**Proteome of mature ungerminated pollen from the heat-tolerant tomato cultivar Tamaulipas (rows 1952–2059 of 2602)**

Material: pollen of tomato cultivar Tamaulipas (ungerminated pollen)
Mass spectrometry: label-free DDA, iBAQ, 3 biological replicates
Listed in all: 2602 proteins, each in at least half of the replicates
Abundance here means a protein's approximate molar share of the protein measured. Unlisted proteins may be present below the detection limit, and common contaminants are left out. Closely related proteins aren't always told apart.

1952. BVC80_917g46 (Solyc11g013170.2.1 Aminotransferase (AHRD V3.3 *** A0A200QIS8_9MAGN)) [A0A200QIS8] from Macleaya cordata  12 ppm
1953. Solyc11g017300.2.1JAB (Solyc11g017300.2.1 JAB)  12 ppm
1954. A0A2G3CD35 (Solyc12g010560.3.1 GDSL esterase/lipase (AHRD V3.3 *** A0A2G3CD35_CAPCH))  12 ppm
1955. PanWU01x14_151750 (Solyc12g098400.2.1 O-fucosyltransferase (AHRD V3.3 *** A0A2P5CHR3_PARAD)) [A0A2P5CHR3] from Parasponia andersonii  12 ppm
1956. CTI12_AA138570 (Solyc01g096450.5.1 Eukaryotic aspartyl protease family protein (AHRD V3.11 *** tr) [A0A2U1PLR1] from Artemisia annua  12 ppm, seen in 2 of 3
1957. LOC107799924 (Solyc08g008510.3.1 plant UBX domain-containing protein 10-like (AHRD V3.3 *** A0A1S4APS1_TOBAC)) [A0A1S4APS1] from Nicotiana tabacum  12 ppm
1958. BVC80_849g13 (Solyc02g021230.4.1 Nucleotide-diphospho-sugar transferase (AHRD V3.3 *** A0A200Q0X1_9MAGN)) [A0A200Q0X1] from Macleaya cordata  12 ppm
1959. A0A2G3BK16 (Solyc09g010560.3.1 5-oxoprolinase (AHRD V3.3 *** A0A2G3BK16_CAPCH))  12 ppm
1960. T459_20785 (Solyc11g013460.2.1 Dephospho-CoA kinase (AHRD V3.3 *** A0A1U8FC11_CAPAN)) [A0A1U8FC11] from Capsicum annuum  12 ppm
1961. CPA (Solyc10g047630.2.1 N-carbamoylputrescine amidase (AHRD V3.3 *** A0A2I0VK42_9ASPA)) [A0A2I0VK42] from Dendrobium catenatum  12 ppm
1962. CTI12_AA119150 (Solyc12g088980.2.1 Transducin/WD40 repeat-like superfamily protein (AHRD V3.3 *** A0A2U1PM75_ARTAN)) [A0A2U1PM75] from Artemisia annua  12 ppm
1963. Solyc01g006350.4.1Callosesynthase.1 (Solyc01g006350.4.1 Callose synthase.1)  12 ppm
1964. Solyc06g073390.3.1farnesylproteintransfe (Solyc06g073390.3.1 farnesyl protein transferase subunit A)  12 ppm
1965. A0A2I4FME0 (Solyc07g052430.3.1 transmembrane protein 97-like (AHRD V3.3 *** A0A2I4FME0_9ROSI),Pfam:PF10914) from Juglans regia  12 ppm, seen in 2 of 3
1966. TorRG33x02_137290 (Solyc12g094590.2.1 O-fucosyltransferase (AHRD V3.3 *** A0A2P5EY47_TREOI)) [A0A2P5EY47] from Trema orientale  12 ppm, seen in 2 of 3
1967. A0A2G3CFW0 (Solyc05g048820.3.1 Remorin (AHRD V3.3 *** A0A2G3CFW0_CAPCH))  12 ppm
1968. Z97341.16 (Solyc08g007410.5.1 YbaK/aminoacyl-tRNA synthetase-associated domain-containing protein (AHRD V3.11 *** tr) [Q940I4] from Arabidopsis thaliana  12 ppm
1969. Solyc05g026080.4.1glycine-richprotein(AH (Solyc05g026080.4.1 glycine-rich protein (AHRD V3.3 *** AT4G32920.3))  11 ppm
1970. CTI12_AA429860 (Solyc02g068690.3.1 Exostosin-like protein (AHRD V3.3 *** A0A2U1LYJ8_ARTAN)) [A0A2U1LYJ8] from Artemisia annua  11 ppm, seen in 2 of 3
1971. T459_16082 (Solyc00g500063.1.1 Ribulose bisphosphate carboxylase large chain (AHRD V3.3 *** A0A2G2Z7Q2_CAPAN)) [A0A2G2Z7Q2] from Capsicum annuum  11 ppm, seen in 2 of 3
1972. SCL30A (Solyc01g005820.4.1 Serine/arginine-rich-splicing factor SCL30A (AHRD V3.3 *** A0A0M9UMR8_NICAT)) [A0A0M9UMR8] from Nicotiana attenuata  11 ppm, seen in 2 of 3
1973. T459_32976 (Solyc01g099280.3.1 Sucrose nonfermenting 4-like protein (AHRD V3.3 *** A0A1U8DUB7_CAPAN)) [A0A1U8DUB7] from Capsicum annuum  11 ppm
1974. MpRAB5 (Solyc02g036450.3.1 RAB GTPase (AHRD V3.3 *** A0A0P0YPT5_MARPO)) [A0A0P0YPT5] from Marchantia polymorpha  11 ppm
1975. CTI12_AA574710 (Solyc03g121960.3.1 Phospholipid:diacylglycerol acyltransferase (AHRD V3.3 *** A0A2U1KQW5_ARTAN)) [A0A2U1KQW5] from Artemisia annua  11 ppm, seen in 2 of 3
1976. TPR3 (Solyc09g082540.3.1 Tetratricopeptide repeat (TPR)-like superfamily protein (AHRD V3.3 *** Q8RXN1_ARATH)) [Q8RXN1] from Arabidopsis thaliana  11 ppm
1977. NINV3 (Solyc01g111100.6.1 Neutral/alkaline invertase (AHRD V3.11 *** tr) [I0CL53] from Manihot esculenta  11 ppm
1978. T459_24945 (Solyc10g008820.5.1 GDSL esterase/lipase (AHRD V3.11 *** tr) [A0A2G2YJS1] from Capsicum annuum  11 ppm
1979. LOC108999731 (Solyc03g097780.3.1 sialyltransferase-like protein 2 (AHRD V3.3 *** A0A2I4FKW3_9ROSI)) [A0A2I4FKW3] from Juglans regia  11 ppm
1980. CTI12_AA063090 (Solyc07g006160.3.1 AFG1-like ATPase family protein (AHRD V3.3 *** A0A2U1Q7V4_ARTAN)) [A0A2U1Q7V4] from Artemisia annua  11 ppm
1981. A0A2G3BP42 (Solyc12g009150.2.1 Protein trichome birefringence-like 16 (AHRD V3.3 *** A0A2G3BP42_CAPCH))  11 ppm
1982. CTI12_AA319400 (Solyc06g071550.3.1 Anthranilate phosphoribosyltransferase (AHRD V3.3 *** A0A2U1N145_ARTAN)) [A0A2U1N145] from Artemisia annua  11 ppm
1983. T459_31073 (Solyc12g095800.2.1 Chaperone protein dnaJ 10 (AHRD V3.3 *** A0A2G2YA74_CAPAN)) [A0A2G2YA74] from Capsicum annuum  11 ppm
1984. T459_03073 (Solyc07g047720.3.1 Membrin (AHRD V3.3 *** A0A2G3ALS8_CAPAN)) [A0A2G3ALS8] from Capsicum annuum  11 ppm, seen in 2 of 3
1985. A0A2G3BSP3 (Solyc08g067910.3.1 Syntaxin (AHRD V3.3 *** A0A2G3BSP3_CAPCH))  11 ppm
1986. L195_g014842 (Solyc10g005250.4.1 AT hook motif-containing protein (AHRD V3.11 *-* tr) [A0A2K3PS21] from Trifolium pratense  11 ppm
1987. LOC108984238 (Solyc12g019750.3.1 polypyrimidine tract-binding protein homolog 3 (AHRD V3.3 *** A0A2I4DWZ5_9ROSI)) [A0A2I4DWZ5] from Juglans regia  11 ppm
1988. AT4G07960 (Solyc12g088240.2.1 Glycosyltransferase (AHRD V3.3 *** W8Q306_ARATH)) [W8Q306] from Arabidopsis thaliana  11 ppm, seen in 2 of 3
1989. CTI12_AA371940 (Solyc11g008570.2.1 Metallophosphoesterase domain-containing protein (AHRD V3.3 *** A0A2U1MK24_ARTAN)) [A0A2U1MK24] from Artemisia annua  11 ppm
1990. P69F (Solyc08g079910.2.1 Subtilisin-like protease (AHRD V3.3 *** Q9LWA3_SOLLC)) [Q9LWA3] from Solanum lycopersicum  11 ppm
1991. T459_21341 (Solyc08g061000.4.1 DEAD-box ATP-dependent RNA helicase 15 (AHRD V3.3 *** A0A2G2YWF8_CAPAN)) [A0A2G2YWF8] from Capsicum annuum  11 ppm
1992. Solyc08g005060.3.1cobaltionbindingprotei (Solyc08g005060.3.1 cobalt ion binding protein (AHRD V3.3 *** AT1G71310.2))  11 ppm
1993. ISTL8 (Solyc06g066690.4.1 Regulator of Vps4 activity in the MVB pathway protein (AHRD V3.3 *** Q8L402_ARATH)) [Q8L402] from Arabidopsis thaliana  11 ppm
1994. Solyc08g014420.4.1mitogen-activatedprote (Solyc08g014420.4.1 mitogen-activated protein kinase 2)  11 ppm, seen in 2 of 3
1995. LOC109020867 (Solyc05g018610.3.1 chaperone protein dnaJ 49-like (AHRD V3.3 *** A0A2I4HS13_9ROSI)) [A0A2I4HS13] from Juglans regia  11 ppm
1996. GA_TR2679_c0_g1_i1_g.8614 (Solyc10g080520.3.1 E3 ubiquitin-protein ligase CHFR (AHRD V3.3 *** A0A1J3DBT4_NOCCA)) [A0A1J3DBT4] from Noccaea caerulescens  11 ppm, seen in 2 of 3
1997. A0A2I4F2X5 (Solyc09g072900.4.1 endo-1,31,4-beta-D-glucanase-like (AHRD V3.3 *** A0A2I4F2X5_9ROSI)) from Juglans regia  11 ppm
1998. A0A2G2YQV3 (Solyc09g010420.4.1 Arginine biosynthesis bifunctional protein ArgJ, chloroplastic (AHRD V3.3 *** A0A2G2YQV3_CAPAN)) from Capsicum annuum  11 ppm
1999. At4g20720 (Solyc07g049750.3.1 Dentin sialophosphoprotein-like protein (AHRD V3.3 *-* F4JVM4_ARATH)) [F4JVM4] from Arabidopsis thaliana  11 ppm
2000. A0A2G2VAM8 (Solyc01g105240.3.1 Ubiquitin carboxyl-terminal hydrolase 46 (AHRD V3.3 *** A0A2G2VAM8_CAPBA)) from Capsicum baccatum  11 ppm
2001. LOC109001299 (Solyc01g005240.4.1 Aspartokinase (AHRD V3.3 *** A0A2I4FQZ8_9ROSI)) [A0A2I4FQZ8] from Juglans regia  11 ppm
2002. Solyc01g005490.3.1IAA-aminoacidhydrolase (Solyc01g005490.3.1 IAA-amino acid hydrolase IL.1)  11 ppm, seen in 2 of 3
2003. FisN_7Hh302 (Solyc07g063040.3.1 Methylthioribulose-1-phosphate dehydratase (AHRD V3.3 *** A0A1Z5KSY2_FISSO)) [A0A1Z5KSY2] from Fistulifera solaris  11 ppm
2004. Solyc04g082290.4.1inactivepurpleacidphos (Solyc04g082290.4.1 inactive purple acid phosphatase-like protein (AHRD V3.3 *** AT1G42430.1))  11 ppm
2005. At1g07330 (Solyc06g005960.5.1 Dentin sialophosphoprotein (AHRD V3.11 *-* tr) [F4HQL7] from Arabidopsis thaliana  11 ppm
2006. CQW23_05730 (Solyc02g087290.3.1 Alpha-mannosidase (AHRD V3.3 *** A0A2G2XIC1_CAPBA)) [A0A2G2XIC1] from Capsicum baccatum  11 ppm
2007. CFOL_v3_29369 (Solyc01g009380.3.1 Nicalin (AHRD V3.3 *** A0A1Q3D0I4_CEPFO)) [A0A1Q3D0I4] from Cephalotus follicularis  10 ppm
2008. CQW23_10054 (Solyc04g064490.3.1 Hexosyltransferase (AHRD V3.3 *** A0A2G2WYI5_CAPBA)) [A0A2G2WYI5] from Capsicum baccatum  10 ppm
2009. T459_21577 (Solyc08g041890.4.1 Importin subunit alpha (AHRD V3.3 *** A0A1U8E1A1_CAPAN)) [A0A1U8E1A1] from Capsicum annuum  10 ppm
2010. LOC109000754 (Solyc07g065745.1.1 GBF-interacting protein 1-like (AHRD V3.3 *-* A0A2I4FNQ4_9ROSI)) [A0A2I4FNQ4] from Juglans regia  10 ppm
2011. CTI12_AA229560 (Solyc12g096450.2.1 Zinc finger protein (AHRD V3.3 *** A0A2U1NTB4_ARTAN)) [A0A2U1NTB4] from Artemisia annua  10 ppm
2012. CQW23_25893 (Solyc05g006430.3.1 Formin-like protein (AHRD V3.3 *** A0A2G2VM92_CAPBA)) [A0A2G2VM92] from Capsicum baccatum  10 ppm, seen in 2 of 3
2013. CQW23_29966 (Solyc04g078970.4.1 Protein WEAK CHLOROPLAST MOVEMENT UNDER BLUE LIGHT 1 (AHRD V3.11 *** tr) [A0A2G2VC40] from Capsicum baccatum  10 ppm
2014. T459_16507 (Solyc06g051310.3.1 Clathrin heavy chain (AHRD V3.3 *** A0A1U8F1S0_CAPAN)) [A0A1U8F1S0] from Capsicum annuum  10 ppm
2015. A0A2G3BKE7 (Solyc09g014770.3.1 AMP deaminase (AHRD V3.3 *** A0A2G3BKE7_CAPCH))  10 ppm
2016. Solyc03g078400.3.1actin (Solyc03g078400.3.1 actin)  10 ppm
2017. L195_g003757 (Solyc11g010550.2.1 GPI ethanolamine phosphate transferase 2-like protein (AHRD V3.3 *** A0A2K3NW54_TRIPR)) [A0A2K3NW54] from Trifolium pratense  10 ppm, seen in 2 of 3
2018. T459_12173 (Solyc03g058950.3.1 Inositol hexakisphosphate and diphosphoinositol-pentakisphosphate kinase (AHRD V3.3 *** A0A1U8GLV2_CAPAN)) [A0A1U8GLV2] from Capsicum annuum  10 ppm
2019. A0A2G3B0U3 (Solyc11g008340.3.1 Exocyst complex component SEC8 (AHRD V3.11 *** tr)  10 ppm
2020. LOC108987411 (Solyc05g006950.4.1 conserved oligomeric Golgi complex subunit 7 (AHRD V3.3 *** A0A2I4E905_9ROSI)) [A0A2I4E905] from Juglans regia  10 ppm
2021. Solyc02g084810.3.1G-proteincoupledrecept (Solyc02g084810.3.1 G-protein coupled receptor (AHRD V3.3 *** AT4G36440.1))  10 ppm
2022. Solyc12g098420.3.1UBXdomain-containingpr (Solyc12g098420.3.1 UBX domain-containing protein.1)  10 ppm
2023. T459_18994 (Solyc07g007380.4.1 Protein OS-9-like protein (AHRD V3.3 *** A0A2G2Z0D3_CAPAN)) [A0A2G2Z0D3] from Capsicum annuum  10 ppm
2024. Solyc04g080020.4.1Lysophospholipidacyltr (Solyc04g080020.4.1 Lysophospholipid acyltransferase LPEA.1)  10 ppm
2025. CTI12_AA024140 (Solyc06g060070.3.1 2-oxoglutarate (2OG) and Fe(II)-dependent oxygenase superfamily protein (AHRD V3.3 *** A0A2U1QIX6_ARTAN)) [A0A2U1QIX6] from Artemisia annua  10 ppm
2026. T459_20688 (Solyc07g063650.4.1 Ubiquitin carboxyl-terminal hydrolase (AHRD V3.3 *** A0A2G2Z5A0_CAPAN)) [A0A2G2Z5A0] from Capsicum annuum  10 ppm
2027. Solyc02g067010.3.1ARFguanine-nucleotidee (Solyc02g067010.3.1 ARF guanine-nucleotide exchange factor GN.1)  10 ppm
2028. T459_30989 (Solyc12g089210.2.1 Ornithine carbamoyltransferase (AHRD V3.3 *** A0A2G2YA09_CAPAN)) [A0A2G2YA09] from Capsicum annuum  10 ppm, seen in 2 of 3
2029. CQW23_30627 (Solyc07g022790.4.1 Calcium-transporting ATPase (AHRD V3.3 *** A0A2G2VA10_CAPBA)) [A0A2G2VA10] from Capsicum baccatum  10 ppm
2030. At3g24530 (Solyc12g007100.2.1 AAA-type ATPase family protein / ankyrin repeat family protein (AHRD V3.3 *** Q9C5C7_ARATH)) [Q9C5C7] from Arabidopsis thaliana  10 ppm
2031. A0A2G3AVA8 (Solyc12g098670.3.1 Signal peptide peptidase-like 3 (AHRD V3.3 *** A0A2G3AVA8_CAPCH))  10 ppm
2032. A0A2G2X8E9 (Solyc03g111830.4.1 Protein-L-isoaspartate O-methyltransferase (AHRD V3.3 *** A0A2G2X8E9_CAPBA),Pfam:PF01135) from Capsicum baccatum  10 ppm, seen in 2 of 3
2033. CFOL_v3_01271 (Solyc03g043910.3.1 BSD domain-containing protein (AHRD V3.3 *** A0A1Q3AQ21_CEPFO)) [A0A1Q3AQ21] from Cephalotus follicularis  9.9 ppm, seen in 2 of 3
2034. T459_17347 (Solyc06g062810.1.1 Glycylpeptide N-tetradecanoyltransferase (AHRD V3.3 *** A0A1U8H525_CAPAN)) [A0A1U8H525] from Capsicum annuum  9.9 ppm
2035. T459_14386 (Solyc04g007610.3.1 Sulfhydryl oxidase (AHRD V3.3 *** A0A2G2ZHI0_CAPAN)) [A0A2G2ZHI0] from Capsicum annuum  9.9 ppm
2036. CTI12_AA293490 (Solyc01g080270.3.1 Alpha/beta-Hydrolases superfamily protein (AHRD V3.3 *** A0A2U1N7S1_ARTAN)) [A0A2U1N7S1] from Artemisia annua  9.9 ppm
2037. At5g18940 (Solyc01g080350.3.1 Mo25 family protein (AHRD V3.3 *** Q3E9D4_ARATH)) [Q3E9D4] from Arabidopsis thaliana  9.9 ppm, seen in 2 of 3
2038. GA_TR13282_c0_g1_i1_g.42175 (Solyc03g118670.3.1 ERAD-associated E3 ubiquitin-protein ligase component HRD3A (AHRD V3.3 *** A0A1J3CQU4_NOCCA)) [A0A1J3CQU4] from Noccaea caerulescens  9.8 ppm
2039. T459_29624 (Solyc11g005620.1.1 Acetylglutamate kinase (AHRD V3.3 *** A0A1U8EW67_CAPAN)) [A0A1U8EW67] from Capsicum annuum  9.8 ppm
2040. A0A2G3B4I9 (Solyc12g094520.2.1 4-coumarate--CoA ligase-like 4 (AHRD V3.3 *** A0A2G3B4I9_CAPCH))  9.8 ppm
2041. K4D288 (Solyc10g078460.2.1 Phosphatidylinositol 4-phosphate 5-kinase (AHRD V3.3 *** K4D288_SOLLC))  9.8 ppm
2042. L195_g014428 (Solyc04g072670.4.1 Apoptotic chromatin condensation inducer in the nucleus (AHRD V3.3 *-* A0A2K3PQX0_TRIPR)) [A0A2K3PQX0] from Trifolium pratense  9.8 ppm
2043. GA_TR1786_c0_g1_i1_g.5484 (Solyc02g067210.3.1 KH domain-containing protein (AHRD V3.3 *** A0A1J3DQI6_NOCCA)) [A0A1J3DQI6] from Noccaea caerulescens  9.8 ppm
2044. T459_31609 (Solyc01g080160.5.1 DUF21 domain-containing protein (AHRD V3.11 *** tr) [A0A2G2Y4P4] from Capsicum annuum  9.7 ppm
2045. kdsD (Solyc03g098140.3.1 Arabinose 5-phosphate isomerase (AHRD V3.3 *** J2F7V0_PSEFL)) [J2F7V0] from Pseudomonas fluorescens  9.7 ppm, seen in 2 of 3
2046. T459_22294 (Solyc01g098200.3.1 Vesicle-associated protein 1-2 (AHRD V3.3 *** A0A2G2YZ23_CAPAN)) [A0A2G2YZ23] from Capsicum annuum  9.7 ppm
2047. A0A2G2ZIS6 (Solyc05g050680.4.1 Casein kinase II subunit beta (AHRD V3.3 *** A0A2G2ZIS6_CAPAN)) from Capsicum annuum  9.7 ppm, seen in 2 of 3
2048. BVC80_1395g37 (Solyc01g067100.4.1 Cullin (AHRD V3.3 *** A0A200Q1J8_9MAGN)) [A0A200Q1J8] from Macleaya cordata  9.6 ppm
2049. L195_g002773 (Solyc01g094280.3.1 Bifunctional protein folD (AHRD V3.3 *** A0A2K3NTE4_TRIPR)) [A0A2K3NTE4] from Trifolium pratense  9.6 ppm
2050. Solyc08g006480.4.1flocculationproteinChr  9.6 ppm
2051. T459_22317 (Solyc01g098440.3.1 Receptor-like cytosolic serine/threonine-protein kinase RBK2 (AHRD V3.3 *** A0A2G2YZ52_CAPAN)) [A0A2G2YZ52] from Capsicum annuum  9.6 ppm
2052. T459_33123 (Solyc01g098920.4.1 Mitochondrial Rho GTPase (AHRD V3.3 *** A0A2G2XZV8_CAPAN)) [A0A2G2XZV8] from Capsicum annuum  9.6 ppm
2053. At4g36210 (Solyc03g033640.3.1 Transmembrane/coiled-coil protein (DUF726) (AHRD V3.3 *** B3H797_ARATH)) [B3H797] from Arabidopsis thaliana  9.6 ppm
2054. Solyc06g072300.4.1Argonaute1 (Solyc06g072300.4.1 Argonaute 1)  9.5 ppm, seen in 2 of 3
2055. A0A2S1CEW9 (Solyc01g079490.2.1 Vacuolar protein sorting-associated protein 51-like protein (AHRD V3.3 *** A0A2S1CEW9_PRUYE)) from Prunus yedoensis  9.5 ppm
2056. Solyc08g007420.3.1LELDH2L-lactatedehydro (Solyc08g007420.3.1 LELDH2 L-lactate dehydrogenase)  9.5 ppm
2057. Solyc04g072800.4.12 (Solyc04g072800.4.1 2,3-bisphosphoglycerate-dependent phosphoglycerate mutase (AHRD V3.3 *** A0A2G3CNK4_CAPCH))  9.5 ppm, seen in 2 of 3
2058. Q40119 (Solyc11g065890.2.1 1-acyl-sn-glycerol-3-phosphate acyltransferase (Putative) (AHRD V3.3 *** Q40119_LIMDO)) from Limnanthes douglasii  9.4 ppm, seen in 2 of 3
2059. CQW23_24678 (Solyc10g081240.3.1 GrpE protein homolog (AHRD V3.3 *** A0A2G2VVH1_CAPBA)) [A0A2G2VVH1] from Capsicum baccatum  9.4 ppm